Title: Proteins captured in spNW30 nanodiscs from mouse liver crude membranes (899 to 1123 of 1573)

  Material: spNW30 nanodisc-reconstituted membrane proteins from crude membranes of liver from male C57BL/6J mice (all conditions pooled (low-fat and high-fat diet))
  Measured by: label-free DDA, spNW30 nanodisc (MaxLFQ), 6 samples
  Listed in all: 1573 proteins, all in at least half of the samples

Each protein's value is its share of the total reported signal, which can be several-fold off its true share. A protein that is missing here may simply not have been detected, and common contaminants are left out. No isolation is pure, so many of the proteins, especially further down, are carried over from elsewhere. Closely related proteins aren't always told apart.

  Mrps35 [Q8BJZ4] [0.012%, annotated in: mitochondrion]
  Mrps34 [Q9JIK9] [0.012%, annotated in: mitochondrion]
  Tmem120a [Q8C1E7] [0.012%, annotated in: cell membrane and nucleus]
  Elavl1 [P70372] [0.012%, annotated in: cytoplasm and nucleus]
  Iars2 [Q8BIJ6] [0.012%, annotated in: mitochondrion]
  Esyt1 [Q3U7R1] [0.012%, annotated in: endoplasmic reticulum and cell membrane]
  Rpsa [P14206] [0.012%, annotated in: cell membrane and cytoplasm]
  Ttc39c [Q8VE09] [0.012%]
  Inmt [P40936] [0.012%, annotated in: cytoplasm]
  Ppt1 [O88531] [0.012%, annotated in: lysosome and secreted]
  Slc38a4 [Q8R1S9] [0.012%, annotated in: cell membrane and cell projection]
  Ptprd [Q64487] [0.012%, annotated in: membrane]
  Lmna [P48678] [0.012%, annotated in: nucleus and nucleoplasm]
  Rpl15 [Q9CZM2] [0.012%, annotated in: cytoplasm]
  Cfl1 [P18760] [0.012%, annotated in: nucleus and cytoplasm]
  Slc16a10 [Q3U9N9] [0.012%, found in 3 of 6, annotated in: cell membrane and basolateral cell membrane]
  Cluh [Q5SW19] [0.012%, annotated in: cytoplasm and cytoplasmic granule]
  Apoa5 [Q8C7G5] [0.012%, annotated in: secreted and early endosome]
  Pcbp2 [Q61990] [0.012%, annotated in: nucleus and cytoplasm]
  Slc25a45 [Q8CFJ7] [0.012%, annotated in: mitochondrion]
  Tmem214 [Q8BM55] [0.012%, annotated in: endoplasmic reticulum]
  Odr4 [Q4PJX1] [0.012%, annotated in: membrane]
  Sc5d [O88822] [0.012%, annotated in: endoplasmic reticulum]
  Mrps27 [Q8BK72] [0.012%, annotated in: cytoplasm and mitochondrion]
  Sco1 [Q5SUC9] [0.012%, annotated in: mitochondrion]
  Dcaf8 [Q8N7N5] [0.012%, annotated in: nucleus and cytoplasm]
  Coq6 [Q8R1S0] [0.012%, annotated in: mitochondrion and Golgi]
  Cisd3 [B1AR13] [0.012%, annotated in: mitochondrion]
  Fkbp8 [O35465] [0.012%, annotated in: mitochondrion]
  Faf2 [Q3TDN2] [0.012%, annotated in: cytoplasm and lipid droplet]
  Emc4 [Q9CZX9] [0.012%, annotated in: endoplasmic reticulum]
  Psmc4 [P54775] [0.012%, annotated in: cytoplasm and nucleus]
  Mrps16 [Q9CPX7] [0.012%, annotated in: mitochondrion]
  Acss2 [Q9QXG4] [0.012%, annotated in: cytoplasm and cytosol]
  Mrps17 [Q9CQE3] [0.012%, annotated in: mitochondrion]
  Pdia6 [Q922R8] [0.012%, annotated in: endoplasmic reticulum and cell membrane]
  Pgap1 [Q3UUQ7] [0.012%, annotated in: endoplasmic reticulum]
  Cyp2b9 [P12790] [0.011%, found in 3 of 6, annotated in: endoplasmic reticulum and microsome membrane]
  Txndc15 [Q6P6J9] [0.011%, annotated in: cell projection and cilium membrane]
  Pam16 [Q9CQV1] [0.011%, annotated in: mitochondrion]
  Ephx2 [P34914] [0.011%, annotated in: cytoplasm and peroxisome]
  Ybx1 [P62960] [0.011%, annotated in: cytoplasm and nucleus]
  Cyp7a1 [Q64505] [0.011%, annotated in: endoplasmic reticulum and microsome membrane]
  Abcb6 [Q9DC29] [0.011%, annotated in: cell membrane and mitochondrion]
  Sgpl1 [Q8R0X7] [0.011%, annotated in: endoplasmic reticulum]
  Ap2a2 [P17427] [0.011%, annotated in: cell membrane and membrane]
  Gpam [Q61586] [0.011%, annotated in: mitochondrion]
  Ptbp1 [P17225] [0.011%, annotated in: nucleus]
  Mrps6 [P58064] [0.011%, annotated in: mitochondrion]
  Letmd1 [Q924L1] [0.011%, annotated in: mitochondrion and nucleus]
  Aldh1b1 [Q9CZS1] [0.011%, annotated in: mitochondrion]
  Htatip2 [Q9Z2G9] [0.011%, annotated in: cytoplasm]
  Timm21 [Q8CCM6] [0.011%, annotated in: mitochondrion]
  Ptpmt1 [Q66GT5] [0.011%, annotated in: mitochondrion]
  Mrps9 [Q9D7N3] [0.011%, annotated in: mitochondrion]
  Atp6v0a1 [Q9Z1G4] [0.011%, annotated in: cytoplasmic vesicle and clathrin-coated vesicle membrane]
  Flnb [Q80X90] [0.011%, annotated in: cytoplasm and cell cortex]
  Aox3 [G3X982] [0.011%, annotated in: cytoplasm]
  Nherf1 [P70441] [0.011%, annotated in: cytoplasm and apical cell membrane]
  Cth [Q8VCN5] [0.011%, annotated in: cytoplasm]
  Gna11 [P21278] [0.011%, annotated in: cell membrane and cytoplasm]
  Pacsin3 [Q99JB8] [0.011%, annotated in: cytoplasm and cell membrane]
  Rab32 [Q9CZE3] [0.011%, annotated in: mitochondrion and cytoplasmic vesicle]
  Arf6 [P62331] [0.011%, annotated in: cytoplasm and cytosol]
  Nipsnap2 [O55126] [0.011%, annotated in: mitochondrion and cytoplasm]
  Mgat1 [P27808] [0.011%, annotated in: Golgi and cytoplasm]
  Abhd12 [Q99LR1] [0.011%, annotated in: endoplasmic reticulum and mitochondrion]
  Rpl18 [P35980] [0.011%, annotated in: cytoplasm and cytosol]
  Cd47 [Q61735] [0.011%, annotated in: cell membrane]
  Cltc [Q68FD5] [0.011%, annotated in: cytoplasmic vesicle membrane and membrane]
  Suox [Q8R086] [0.011%, annotated in: mitochondrion]
  Syvn1 [Q9DBY1] [0.011%, annotated in: endoplasmic reticulum]
  Ndufaf1 [Q9CWX2] [0.011%, annotated in: mitochondrion]
  Mrpl17 [Q9D8P4] [0.011%, found in 5 of 6, annotated in: mitochondrion]
  Tspan9 [Q8BJU2] [0.011%, annotated in: membrane]
  Copb1 [Q9JIF7] [0.011%, annotated in: cytoplasm and Golgi]
  Ppa2 [Q91VM9] [0.011%, annotated in: mitochondrion]
  Tbl2 [Q9R099] [0.011%]
  Rab18 [P35293] [0.011%, annotated in: endoplasmic reticulum and Golgi]
  Iars1 [Q8BU30] [0.011%, annotated in: cytoplasm and cytosol]
  Eef1b [O70251] [0.011%, found in 4 of 6]
  Lrpprc [Q6PB66] [0.011%, annotated in: mitochondrion and nucleus]
  Eif3c [Q8R1B4] [0.011%, annotated in: cytoplasm]
  Mbl1 [P39039] [0.011%, annotated in: secreted]
  Anxa2 [P07356] [0.011%, annotated in: secreted and extracellular space]
  Chchd2 [Q9D1L0] [0.011%, annotated in: nucleus and mitochondrion]
  Agk [Q9ESW4] [0.011%, annotated in: mitochondrion]
  Slc25a21 [Q8BZ09] [0.01%, annotated in: mitochondrion]
  Mlycd [Q99J39] [0.01%, annotated in: cytoplasm and mitochondrion]
  Csnk2a1 [Q60737] [0.01%, annotated in: nucleus]
  Xylb [Q3TNA1] [0.01%]
  Ndrg1 [Q62433] [0.01%, annotated in: cytoplasm and cytosol]
  Rtcb [Q99LF4] [0.01%, annotated in: nucleus and cytoplasm]
  Dgat1 [Q9Z2A7] [0.01%, annotated in: endoplasmic reticulum]
  Rala [P63321] [0.01%, annotated in: cell membrane and cleavage furrow]
  Tkt [P40142] [0.01%]
  Ptcd3 [Q14C51] [0.01%, annotated in: mitochondrion]
  Hpn [O35453] [0.01%, annotated in: apical cell membrane and cell membrane]
  Rps27a [P62983] [0.01%, annotated in: cytoplasm and nucleus]
  Bnip3 [O55003] [0.01%, annotated in: mitochondrion]
  Mrps21 [P58059] [0.01%, annotated in: mitochondrion]
  Sec31a [Q3UPL0] [0.01%, annotated in: cytoplasm and cytoplasmic vesicle]
  Clec2d [Q91V08] [0.01%, annotated in: cell membrane]
  Abce1 [P61222] [0.01%, found in 5 of 6, annotated in: cytoplasm and mitochondrion]
  Sf3b3 [Q921M3] [0.01%, annotated in: nucleus]
  Slc6a13 [P31649] [0.01%, annotated in: cell membrane and basolateral cell membrane]
  Stx12 [Q9ER00] [0.01%, annotated in: endosome membrane and Golgi]
  Hsd17b8 [P50171] [0.01%, annotated in: mitochondrion]
  Srpra [Q9DBG7] [0.01%, annotated in: endoplasmic reticulum]
  Slc7a2 [P18581] [0.01%, annotated in: cell membrane]
  Ctsb [P10605] [0.01%, annotated in: lysosome and melanosome]
  Hrg [Q9ESB3] [0.01%, annotated in: secreted]
  Ighm [P01872] [0.01%, annotated in: secreted and cell membrane]
  Snap23 [O09044] [0.01%, annotated in: cell membrane and synapse]
  Hsp90b1 [P08113] [0.01%, annotated in: endoplasmic reticulum and sarcoplasmic reticulum lumen]
  Acnat1 [A2AKK5] [0.01%, annotated in: peroxisome]
  Ndufaf2 [Q59J78] [0.01%, annotated in: mitochondrion]
  Ces2c [Q91WG0] [0.01%, annotated in: microsome and endoplasmic reticulum]
  Icam1 [P13597] [0.01%, annotated in: membrane]
  Stoml2 [Q99JB2] [0.01%, annotated in: cell membrane and mitochondrion]
  Timm22 [Q9CQ85] [0.01%, found in 4 of 6, annotated in: mitochondrion]
  Bcap29 [Q61334] [0.0099%, annotated in: endoplasmic reticulum]
  Tmem167a [Q9CR64] [0.0099%, annotated in: Golgi]
  Ubxn4 [Q8VCH8] [0.0099%, annotated in: endoplasmic reticulum and nucleus]
  Hgsnat [Q3UDW8] [0.0099%, found in 4 of 6, annotated in: lysosome]
  Rars1 [Q9D0I9] [0.0098%, annotated in: cytoplasm and cytosol]
  Dpm1 [O70152] [0.0098%, annotated in: endoplasmic reticulum]
  Rmnd1 [Q8CI78] [0.0098%, annotated in: mitochondrion]
  Acp5 [Q05117] [0.0098%, found in 4 of 6, annotated in: lysosome]
  Ufsp2 [Q99K23] [0.0098%, annotated in: endoplasmic reticulum and cytoplasm]
  Myh9 [Q8VDD5] [0.0098%, annotated in: cytoplasm and cytoskeleton]
  Gclm [O09172] [0.0098%, found in 5 of 6]
  Vps26a [P40336] [0.0098%, annotated in: cytoplasm and endosome membrane]
  Lgmn [O89017] [0.0097%, found in 4 of 6, annotated in: lysosome]
  Copg1 [Q9QZE5] [0.0097%, annotated in: cytoplasm and cytosol]
  Rdh10 [Q8VCH7] [0.0097%, annotated in: microsome membrane and endoplasmic reticulum]
  Cds2 [Q99L43] [0.0097%, annotated in: endoplasmic reticulum]
  Ppib [P24369] [0.0097%, annotated in: endoplasmic reticulum and melanosome]
  Mrpl53 [Q9D1H8] [0.0097%, found in 5 of 6, annotated in: mitochondrion]
  Gpt2 [Q8BGT5] [0.0097%]
  Cox15 [Q8BJ03] [0.0097%, annotated in: mitochondrion]
  Pafah2 [Q8VDG7] [0.0097%, annotated in: cytoplasm and membrane]
  Glyctk [Q8QZY2] [0.0097%, found in 5 of 6, annotated in: cytoplasm]
  Nit1 [Q8VDK1] [0.0097%, annotated in: mitochondrion and cytoplasm]
  Actn1 [Q7TPR4] [0.0096%, annotated in: cytoplasm and cytoskeleton]
  Eci2 [Q9WUR2] [0.0096%, annotated in: mitochondrion and peroxisome]
  Arf5 [P84084] [0.0096%, annotated in: Golgi and cytoplasm]
  Gphn [Q8BUV3] [0.0095%, annotated in: postsynaptic cell membrane and cell membrane]
  Mrps5 [Q99N87] [0.0095%, annotated in: mitochondrion]
  Txn [P10639] [0.0095%, annotated in: nucleus and cytoplasm]
  Eif4a1 [P60843] [0.0095%, annotated in: cytoplasm and perinuclear region]
  Gpt [Q8QZR5] [0.0095%, annotated in: cytoplasm]
  Ldlr [P35951] [0.0095%, annotated in: cell membrane and membrane]
  Nono [Q99K48] [0.0095%, annotated in: nucleus and nucleolus]
  Pygl [Q9ET01] [0.0095%, annotated in: cytoplasm and cytosol]
  Trap1 [Q9CQN1] [0.0094%, annotated in: mitochondrion]
  G3bp1 [P97855] [0.0094%, annotated in: cytoplasm and cytosol]
  Ssb [P32067] [0.0094%, annotated in: nucleus]
  Tap2 [P36371] [0.0094%, found in 5 of 6, annotated in: endoplasmic reticulum]
  Aimp2 [Q8R010] [0.0094%, found in 5 of 6, annotated in: cytoplasm and cytosol]
  Ctsf [Q9R013] [0.0093%, annotated in: lysosome]
  Rdh14 [Q9ERI6] [0.0093%]
  Aup1 [P70295] [0.0093%, annotated in: endoplasmic reticulum and lipid droplet]
  Tomm5 [B1AXP6] [0.0093%, found in 5 of 6, annotated in: mitochondrion]
  Napa [Q9DB05] [0.0092%, annotated in: cell membrane]
  Hnrnpf [Q9Z2X1] [0.0092%, found in 5 of 6, annotated in: nucleus and nucleoplasm]
  Pdia5 [Q921X9] [0.0092%, annotated in: endoplasmic reticulum]
  FAM120A [Q6A0A9] [0.0092%, annotated in: cytoplasm and cell membrane]
  Uggt1 [Q6P5E4] [0.0092%, annotated in: endoplasmic reticulum]
  Ppp2r1a [Q76MZ3] [0.0091%, annotated in: cytoplasm and nucleus]
  Slc30a7 [Q9JKN1] [0.0091%, annotated in: Golgi and cytoplasmic vesicle]
  Mrps28 [Q9CY16] [0.0091%, annotated in: mitochondrion]
  Aco2 [Q99KI0] [0.0091%, annotated in: mitochondrion]
  Mcu [Q3UMR5] [0.0091%, annotated in: mitochondrion]
  Slc30a1 [Q60738] [0.009%, annotated in: cell membrane and basolateral cell membrane]
  Arf4 [P61750] [0.009%, found in 5 of 6, annotated in: Golgi and membrane]
  Twf1 [Q91YR1] [0.009%, annotated in: cytoplasm and cytoskeleton]
  Ndufaf3 [Q9JKL4] [0.009%, annotated in: nucleus and mitochondrion]
  Dnajc19 [Q9CQV7] [0.009%, annotated in: mitochondrion]
  Mrps7 [Q80X85] [0.0089%, annotated in: mitochondrion]
  Cideb [O70303] [0.0089%, annotated in: lipid droplet and endoplasmic reticulum]
  Hnrnph2 [P70333] [0.0089%, annotated in: nucleus and nucleoplasm]
  Tmem97 [Q8VD00] [0.0089%, annotated in: rough endoplasmic reticulum membrane and nucleus]
  Apom [Q9Z1R3] [0.0089%, annotated in: secreted]
  Rpl10 [Q6ZWV3] [0.0089%, annotated in: cytoplasm]
  Tmbim6 [Q9D2C7] [0.0089%, annotated in: endoplasmic reticulum]
  Tmem177 [Q8BPE4] [0.0089%, annotated in: mitochondrion]
  Man1a2 [P39098] [0.0088%, annotated in: Golgi]
  Hccs [P53702] [0.0088%, annotated in: mitochondrion and membrane]
  Ggt5 [Q9Z2A9] [0.0088%, annotated in: membrane]
  Srd5a1 [Q68FF9] [0.0088%, annotated in: microsome membrane and endoplasmic reticulum]
  Acaa1a [Q921H8] [0.0088%, found in 4 of 6, annotated in: peroxisome]
  Ppm1a [P49443] [0.0087%, annotated in: nucleus and cytoplasm]
  Eif3f [Q9DCH4] [0.0087%, annotated in: cytoplasm]
  Aimp1 [P31230] [0.0087%, annotated in: nucleus and cytoplasm]
  Cul2 [Q9D4H8] [0.0087%, found in 3 of 6, annotated in: nucleus]
  Mrpl2 [Q9D773] [0.0087%, annotated in: mitochondrion]
  Cadm1 [Q8R5M8] [0.0087%, found in 5 of 6, annotated in: cell membrane and synaptic cell membrane]
  Erlin2 [Q8BFZ9] [0.0087%, annotated in: endoplasmic reticulum]
  Tap1 [P21958] [0.0087%, annotated in: endoplasmic reticulum]
  Pigs [Q6PD26] [0.0087%, annotated in: endoplasmic reticulum]
  Tlr3 [Q99MB1] [0.0086%, found in 5 of 6, annotated in: endoplasmic reticulum and endosome membrane]
  Ap2b1 [Q9DBG3] [0.0086%, annotated in: cell membrane and membrane]
  Gadd45gip1 [Q9CR59] [0.0086%, found in 5 of 6, annotated in: mitochondrion and nucleus]
  Gchfr [P99025] [0.0086%, annotated in: nucleus and cytoplasm]
  Hsp90aa1 [P07901] [0.0085%, annotated in: nucleus and cytoplasm]
  Aldh7a1 [Q9DBF1] [0.0085%, annotated in: cytoplasm and cytosol]
  Decr1 [Q9CQ62] [0.0085%, annotated in: mitochondrion]
  Cyp17a1 [P27786] [0.0085%, annotated in: endoplasmic reticulum and microsome membrane]
  Clcc1 [Q99LI2] [0.0085%, annotated in: endoplasmic reticulum]
  Usp9x [P70398] [0.0085%, annotated in: cytoplasm and cytosol]
  Cox8b [P48772] [0.0085%, found in 3 of 6, annotated in: mitochondrion]
  Isoc2a [P85094] [0.0085%, annotated in: cytoplasm and nucleus]
  Apoc4 [Q61268] [0.0085%, found in 5 of 6, annotated in: secreted]
  Trabd [Q99JY4] [0.0084%]
  Farsb [Q9WUA2] [0.0084%, annotated in: cytoplasm]
  Dcakd [Q8BHC4] [0.0084%]
  Atp5if1 [O35143] [0.0084%, annotated in: mitochondrion]
  Prkab1 [Q9R078] [0.0084%]
  Acad8 [Q9D7B6] [0.0084%, annotated in: mitochondrion]
  F11r [O88792] [0.0084%, annotated in: cell junction and tight junction]
  Eprs1 [Q8CGC7] [0.0084%, annotated in: cytoplasm and cytosol]
  Lrpap1 [P55302] [0.0084%, annotated in: rough endoplasmic reticulum lumen and endoplasmic reticulum]
  Itga5 [P11688] [0.0083%, found in 5 of 6, annotated in: cell membrane and cell junction]
  Dpm3 [Q9D1Q4] [0.0083%, found in 5 of 6, annotated in: endoplasmic reticulum]